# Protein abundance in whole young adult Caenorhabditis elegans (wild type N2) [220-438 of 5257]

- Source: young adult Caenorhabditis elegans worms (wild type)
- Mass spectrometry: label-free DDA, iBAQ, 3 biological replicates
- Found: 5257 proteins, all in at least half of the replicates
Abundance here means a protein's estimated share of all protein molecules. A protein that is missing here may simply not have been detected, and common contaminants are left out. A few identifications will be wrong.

220. fum-1 (Probable fumarate hydratase, mitochondrial) | 0.098%
221. alh-9 (Putative aldehyde dehydrogenase family 7 member A1 homolog) | 0.096%
222. eat-6 (Sodium/potassium-transporting ATPase subunit alpha) | 0.095%
223. vha-14 (V-type proton ATPase subunit D) | 0.095%
224. lmn-1 (Lamin-1) | 0.094%
225. enpl-1 (Endoplasmin homolog) | 0.092%
226. cgh-1 (ATP-dependent RNA helicase cgh-1) | 0.092%
227. pyp-1 (Inorganic pyrophosphatase 1) | 0.092%
228. lec-8 (Probable galaptin lec-8) | 0.092%
229. pccb-1 (Propionyl-CoA carboxylase beta chain, mitochondrial) | 0.092%
230. F27D4.1 (Probable electron transfer flavoprotein subunit alpha, mitochondrial) | 0.091%
231. arf-5 (ADP-ribosylation factor) | 0.091%
232. CELE_W10C8.5 (arginine kinase) | 0.09%
233. vha-11 (V-type proton ATPase subunit C) | 0.09%
234. cdc-48.1 (Transitional endoplasmic reticulum ATPase homolog 1) | 0.089%
235. aldo-1 (Fructose-bisphosphate aldolase 1) | 0.088%
236. C07D8.6 (NADP-dependent oxidoreductase domain-containing protein) | 0.088%
237. fib-1 (rRNA 2'-O-methyltransferase fibrillarin) | 0.087%
238. hpd-1 (4-hydroxyphenylpyruvate dioxygenase) | 0.086%
239. dld-1 (Dihydrolipoyl dehydrogenase, mitochondrial) | 0.086%
240. adk-1 (Adenosine kinase) | 0.086%
241. ola-1 (Obg-like ATPase 1) | 0.086%
242. gdi-1 (Rab GDP dissociation inhibitor) | 0.084%
243. acp-6 (Histidine phosphatase family protein) | 0.084%
244. clik-1 (Calponin-like protein OV9M) | 0.084%
245. R53.4 (Putative ATP synthase subunit f, mitochondrial) | 0.084%
246. dhs-28 (SCP2 domain-containing protein) | 0.083%
247. ldh-1 (L-lactate dehydrogenase) | 0.083%
248. trap-3 (Translocon-associated protein subunit gamma) | 0.083%
249. ule-5 (Uterine Lumin Expressed/locailized) | 0.082%
250. htz-1 (Histone H2A.V) | 0.081%
251. got-1.2 (Aspartate aminotransferase, cytoplasmic) | 0.081%
252. cth-1 (cystathionine gamma-lyase) | 0.081%
253. phdh-1 (D-3-phosphoglycerate dehydrogenase) | 0.08%
254. rps-28 (Small ribosomal subunit protein eS28) | 0.079%
255. ril-1 (RNAi-Induced Longevity) | 0.078%
256. suca-1 (Succinate--CoA ligase [ADP-forming] subunit beta, mitochondrial) | 0.078%
257. art-1 (Probable very-long-chain enoyl-CoA reductase art-1) | 0.077%
258. plin-1 (Perilipin-1 homolog) | 0.077%
259. vit-3 (Vitellogenin-3) | 0.077%
260. rplp-0 (Large ribosomal subunit protein uL10) | 0.077%
261. nol-58 (Nop domain-containing protein) | 0.076%
262. let-767 (Very-long-chain 3-oxooacyl-coA reductase let-767) | 0.076%
263. rpl-38 (Large ribosomal subunit protein eL38) | 0.076%
264. rps-20 (Small ribosomal subunit protein uS10) | 0.075%
265. ftt-2 (14-3-3-like protein 2) | 0.075%
266. pas-7 (Proteasome subunit alpha type-3) | 0.074%
267. cey-3 (CSD domain-containing protein) | 0.074%
268. pdha-1 (Probable pyruvate dehydrogenase E1 component subunit alpha, mitochondrial) | 0.073%
269. rml-1 (UTP--glucose-1-phosphate uridylyltransferase) | 0.073%
270. oatr-1 (Probable ornithine aminotransferase, mitochondrial) | 0.073%
271. ech-1.2 (Trifunctional enzyme subunit alpha, mitochondrial) | 0.072%
272. hsp-110 (Heat shock protein 110) | 0.072%
273. cct-2 (T-complex protein 1 subunit beta) | 0.072%
274. rsp-3 (Probable splicing factor, arginine/serine-rich 3) | 0.072%
275. CELE_F17E9.4 (TransThyretin-Related family domain) | 0.071%
276. prmt-1 (Protein arginine N-methyltransferase 1) | 0.071%
277. calu-1 (Reticulocalbin-3) | 0.071%
278. pas-1 (Proteasome subunit alpha type-6) | 0.071%
279. wdr-4 (tRNA (guanine-N(7)-)-methyltransferase non-catalytic subunit) | 0.07%
280. gtbp-1 (Ras GTPase-activating protein-binding protein gtbp-1) | 0.07%
281. elo-1 (Long chain fatty acid elongase 1) | 0.069%
282. rpt-4 (Probable 26S proteasome regulatory subunit 10B) | 0.068%
283. CELE_K09E2.3 (DUF1513 domain-containing protein) | 0.068%
284. pgm-1 (phosphoglucomutase (alpha-D-glucose-1,6-bisphosphate-dependent)) | 0.068%
285. elo-6 (Long chain fatty acid elongase 6) | 0.068%
286. gpi-1 (Glucose-6-phosphate isomerase) | 0.068%
287. cct-5 (T-complex protein 1 subunit epsilon) | 0.068%
288. sdha-1 (Succinate dehydrogenase [ubiquinone] flavoprotein subunit, mitochondrial) | 0.068%
289. hel-1 (Spliceosome RNA helicase DDX39B homolog) | 0.067%
290. mtch-1 (Mitochondrial carrier) | 0.067%
291. lec-5 (Galectin) | 0.067%
292. ipgm-1 (2,3-bisphosphoglycerate-independent phosphoglycerate mutase) | 0.066%
293. ogdh-1 (2-oxoglutarate dehydrogenase, mitochondrial) | 0.066%
294. daf-41 (Co-chaperone protein daf-41) | 0.066%
295. ucr-2.1 (Peptidase_M16 domain-containing protein) | 0.066%
296. tufm-1 (Elongation factor Tu, mitochondrial) | 0.064%
297. pdhb-1 (Pyruvate dehydrogenase E1 component subunit beta, mitochondrial) | 0.064%
298. car-1 (Protein LSM14 homolog car-1) | 0.064%
299. ctsa-1.1 (Serine carboxypeptidase ctsa-1.1) | 0.064%
300. upb-1 (Beta-ureidopropionase) | 0.063%
301. lec-9 (Galectin) | 0.063%
302. nasp-2 (Tetratricopeptide SHNi-TPR domain-containing protein) | 0.063%
303. cct-3 (T-complex protein 1 subunit gamma) | 0.063%
304. vha-16 (V-type proton ATPase subunit) | 0.063%
305. lap-2 (Putative aminopeptidase W07G4.4) | 0.062%
306. sucl-1 (Succinate--CoA ligase [ADP/GDP-forming] subunit alpha, mitochondrial) | 0.062%
307. ucr-2.2 (Peptidase M16 N-terminal domain-containing protein) | 0.062%
308. cct-8 (T-complex protein 1 subunit theta) | 0.062%
309. pam-1 (Puromycin-sensitive aminopeptidase) | 0.062%
310. ftn-2 (Ferritin) | 0.061%
311. pfn-2 (Profilin-2) | 0.061%
312. attf-2 (AT hook Transcription Factor family) | 0.061%
313. gpdh-2 (Probable glycerol-3-phosphate dehydrogenase 2) | 0.06%
314. dlst-1 (Dihydrolipoyllysine-residue succinyltransferase component of 2-oxoglutarate dehydrogenase complex, mitochondrial) | 0.06%
315. pas-6 (Proteasome subunit alpha type-1) | 0.06%
316. zig-12 (Ig-like domain-containing protein) | 0.06%
317. cct-6 (T-complex protein 1 subunit zeta) | 0.059%
318. cox-4 (Cytochrome c oxidase subunit 4) | 0.059%
319. pbs-3 (Proteasome subunit beta type-3) | 0.059%
320. F53E2.2 (Actin-depolymerizing factor 1, isoforms a/b) | 0.059%
321. mthf-1 (Probable methylenetetrahydrofolate reductase (NADPH)) | 0.058%
322. idhg-1 (Isocitrate dehydrogenase) | 0.058%
323. kars-1 (Lysine--tRNA ligase) | 0.058%
324. C32F10.8 (alanine transaminase) | 0.058%
325. erm-1 (Moesin/ezrin/radixin homolog 1) | 0.058%
326. nduf-11 (Complex I-B14.7) | 0.057%
327. pyc-1 (Pyruvate carboxylase 1) | 0.057%
328. paa-1 (Probable serine/threonine-protein phosphatase PP2A regulatory subunit) | 0.057%
329. vha-1 (V-type proton ATPase 16 kDa proteolipid subunit c 1) | 0.057%
330. exc-15 (NADP-dependent oxidoreductase domain-containing protein) | 0.056%
331. cpr-6 (Cathepsin B-like cysteine proteinase 6) | 0.056%
332. adss-1 (Adenylosuccinate synthetase) | 0.056%
333. dkc-1 (Putative H/ACA ribonucleoprotein complex subunit 4) | 0.055%
334. fkb-2 (Peptidyl-prolyl cis-trans isomerase) | 0.055%
335. ssb-1 (Lupus La protein) | 0.055%
336. CELE_F21C10.9 (N-acetyltransferase domain-containing protein) | 0.055%
337. rpt-1 (26S proteasome regulatory subunit 7) | 0.055%
338. gln-3 (Glutamine synthetase) | 0.054%
339. alh-12 (Aldehyde dehydrogenase domain-containing protein) | 0.054%
340. C48E7.1 (Uncharacterized protein) | 0.054%
341. msra-1 (peptide-methionine (S)-S-oxide reductase) | 0.054%
342. sqd-1 (RRM domain-containing protein) | 0.054%
343. cct-4 (T-complex protein 1 subunit delta) | 0.054%
344. pes-9 (Peptidase M20 dimerisation domain-containing protein) | 0.053%
345. rpt-5 (26S protease regulatory subunit 6A) | 0.053%
346. CELE_D1086.10 (Salivary glue protein Sgs-3-like) | 0.053%
347. dlat-1 (Dihydrolipoyllysine-residue acetyltransferase component of pyruvate dehydrogenase complex, mitochondrial) | 0.053%
348. myo-1 (Myosin-1) | 0.052%
349. nuo-2 (NADH dehydrogenase [ubiquinone] iron-sulfur protein 3, mitochondrial) | 0.052%
350. rpt-6 (26S proteasome regulatory subunit 8) | 0.052%
351. gsr-1 (Glutathione reductase, mitochondrial) | 0.052%
352. rps-27A (Ubiquitin-like protein 1-ribosomal protein eS31 fusion protein) | 0.052%
353. hpo-8 (Very-long-chain (3R)-3-hydroxyacyl-CoA dehydratase hpo-8) | 0.052%
354. nssp-84 (Neuronal small secreted protein) | 0.052%
355. dars-1 (Aspartate--tRNA ligase, cytoplasmic) | 0.052%
356. ard-1 (3-hydroxyacyl-CoA dehydrogenase type-2) | 0.052%
357. acdh-12 (Very long-chain specific acyl-CoA dehydrogenase, mitochondrial) | 0.051%
358. uba-1 (E1 ubiquitin-activating enzyme) | 0.051%
359. myo-2 (Myosin-2) | 0.051%
360. C05C10.3 (Probable succinyl-CoA:3-ketoacid coenzyme A transferase, mitochondrial) | 0.051%
361. hrpr-1 (RRM domain-containing protein) | 0.05%
362. ucr-11 (Cytochrome b-c1 complex subunit 10) | 0.05%
363. asp-6 (Aspartic protease 6) | 0.05%
364. 4D656 (Endoplasmic reticulum transmembrane protein) | 0.05%
365. lec-4 (Galectin) | 0.05%
366. ifa-1 (Intermediate filament protein ifa-1) | 0.05%
367. pas-3 (Proteasome subunit alpha type-4) | 0.049%
368. atp-6 (ATP synthase subunit a) | 0.049%
369. kin-2 (cAMP-dependent protein kinase regulatory subunit) | 0.049%
370. dct-16 (DAF-16/FOXO Controlled, germline Tumor affecting) | 0.049%
371. F09E5.3 (Putative deoxyribose-phosphate aldolase) | 0.049%
372. rpn-6.1 (Probable 26S proteasome regulatory subunit rpn-6.1) | 0.049%
373. cct-7 (T-complex protein 1 subunit eta) | 0.049%
374. pgm-2 (Phosphoglucomutase-2) | 0.049%
375. myo-3 (Myosin-3) | 0.048%
376. asb-1 (ATP synthase F(0) complex subunit B1, mitochondrial) | 0.048%
377. tbb-1 (Tubulin beta chain) | 0.048%
378. pdi-6 (Protein disulfide-isomerase A6 homolog) | 0.048%
379. phb-1 (Mitochondrial prohibitin complex protein 1) | 0.047%
380. cav-1 (Caveolin-1) | 0.047%
381. sod-1 (Superoxide dismutase [Cu-Zn]) | 0.047%
382. snr-6 (Probable small nuclear ribonucleoprotein E) | 0.047%
383. unc-60 (Actin-depolymerizing factor 2, isoform c) | 0.047%
384. cct-1 (T-complex protein 1 subunit alpha) | 0.047%
385. nkb-1 (Sodium/potassium-transporting ATPase subunit beta-1) | 0.046%
386. his-3 (Histone H2A) | 0.046%
387. rps-19 (Small ribosomal subunit protein eS19) | 0.046%
388. nuo-5 (NADH-ubiquinone oxidoreductase 75 kDa subunit, mitochondrial) | 0.046%
389. arf-1 (ADP-ribosylation factor 1-like 2) | 0.045%
390. snr-5 (Probable small nuclear ribonucleoprotein F) | 0.045%
391. sti-1 (Stress-induced-phosphoprotein 1) | 0.045%
392. C16A3.5 (NADH dehydrogenase [ubiquinone] 1 beta subcomplex subunit 9) | 0.045%
393. gst-36 (Probable glutathione S-transferase gst-36) | 0.045%
394. hprt-1 (Hypoxanthine phosphoribosyltransferase) | 0.045%
395. fln-1 (Calponin-homology (CH) domain-containing protein) | 0.045%
396. imb-3 (Importin N-terminal domain-containing protein) | 0.044%
397. cyc-1 (Cytochrome c domain-containing protein) | 0.044%
398. pbs-7 (Proteasome subunit beta) | 0.044%
399. rad-23 (UV excision repair protein RAD23) | 0.044%
400. cysl-3 (Cysteine synthase 3) | 0.044%
401. vit-1 (Vitellogenin-1) | 0.044%
402. pas-4 (Proteasome subunit alpha type-7) | 0.044%
403. ldp-1 (Lipid droplet localized protein) | 0.043%
404. ribo-1 (Dolichyl-diphosphooligosaccharide--protein glycosyltransferase subunit 1) | 0.043%
405. CELE_T24B8.3 (Prothymosin alpha) | 0.043%
406. asp-4 (Aspartic protease 4) | 0.043%
407. ubq-1/ubq-2 (Polyubiquitin-A) | 0.043%
408. snr-3 (Probable small nuclear ribonucleoprotein Sm D1) | 0.043%
409. CELE_F53H4.2 (DUF19 domain-containing protein) | 0.043%
410. srlf-7 (SXP/RAL-2 family protein Ani s 5-like cation-binding domain-containing protein) | 0.043%
411. hpo-19 (NADH-cytochrome b5 reductase) | 0.043%
412. gst-26 (glutathione transferase) | 0.043%
413. kat-1 (Acetyl-CoA acetyltransferase homolog, mitochondrial) | 0.043%
414. glp-4 (Valine--tRNA ligase) | 0.042%
415. adh-5 (Alcohol dehydrogenase class-3) | 0.042%
416. eif-3.H (Eukaryotic translation initiation factor 3 subunit H) | 0.042%
417. tni-3 (Troponin I 3) | 0.042%
418. gst-10 (Glutathione S-transferase P 10) | 0.042%
419. dpy-11 (Thioredoxin-related transmembrane protein 1) | 0.042%
420. eif-6 (Eukaryotic translation initiation factor 6) | 0.041%
421. csq-1 (Calsequestrin) | 0.041%
422. lea-1 (Plant Late Embryo Abundant (LEA) related) | 0.041%
423. pcn-1 (Proliferating cell nuclear antigen) | 0.041%
424. fkb-6 (peptidylprolyl isomerase) | 0.041%
425. rpn-1 (26S proteasome non-ATPase regulatory subunit 2) | 0.04%
426. icd-1 (Transcription factor BTF3 homolog) | 0.04%
427. hrpa-1 (Heterogeneous nuclear ribonucleoprotein A1) | 0.04%
428. chc-1 (Probable clathrin heavy chain 1) | 0.04%
429. unc-87 (Protein unc-87) | 0.04%
430. ZC434.8 (Probable arginine kinase ZC434.8) | 0.04%
431. tcc-1 (Ribosome-binding protein 1) | 0.04%
432. pfk-1.1 (ATP-dependent 6-phosphofructokinase 1) | 0.04%
433. eif-2gamma (protein-synthesizing GTPase) | 0.04%
434. cri-3 (Conserved regulator of innate immunity protein 3) | 0.039%
435. rpt-3 (Probable 26S proteasome regulatory subunit 6B) | 0.039%
436. lmp-1 (LAMP family protein lmp-1) | 0.039%
437. CELE_K09G1.1 (MARVEL domain-containing protein) | 0.039%
438. mccc-1 (Methylcrotonoyl-CoA carboxylase subunit alpha, mitochondrial) | 0.039%